# Chaperonin CPN60-2 mitochondrial (LOC123044829), Triticum aestivum

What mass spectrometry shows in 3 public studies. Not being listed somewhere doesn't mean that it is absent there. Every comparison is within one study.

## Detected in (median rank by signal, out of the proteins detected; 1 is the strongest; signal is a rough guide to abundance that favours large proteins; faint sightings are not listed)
  root: no. 510 of 6100 (1 study)
  sourdough bread (microbial community with Triticum aestivum): no. 430 of 1800 (1 study)
  sourdough (microbial community with Triticum aestivum): no. 580 of 2500 (1 study)
  yeast bread (Triticum aestivum with Saccharomyces cerevisiae): no. 580 of 1400 (1 study)
  wheat flour: no. 1100 of 1900 (1 study)

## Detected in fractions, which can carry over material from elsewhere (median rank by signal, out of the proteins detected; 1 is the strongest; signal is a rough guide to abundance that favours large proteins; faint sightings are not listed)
  leaf, chloroplasts: no. 160 of 550 (1 study)